# Oryza sativa Os04g0234600 Os04g0234600 protein [B9F813]

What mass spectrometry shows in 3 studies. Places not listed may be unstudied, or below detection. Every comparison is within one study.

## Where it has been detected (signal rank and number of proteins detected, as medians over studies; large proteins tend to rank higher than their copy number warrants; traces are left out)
* seedling	no. 26 of 4200 (1 study)
* leaf (Oryza sativa with Schizotetranychus oryzae)	no. 48 of 510 (1 study)
* shoot	no. 160 of 4300 (1 study)
* shoot (Oryza sativa with Rhizoctonia solani)	no. 170 of 4300 (1 study)

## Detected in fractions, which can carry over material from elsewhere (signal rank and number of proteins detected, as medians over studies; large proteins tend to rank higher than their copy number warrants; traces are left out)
* shoot, extracellular vesicles (Oryza sativa with Rhizoctonia solani)	no. 980 of 3300 (1 study)
* shoot, extracellular vesicles	no. 1100 of 3900 (1 study)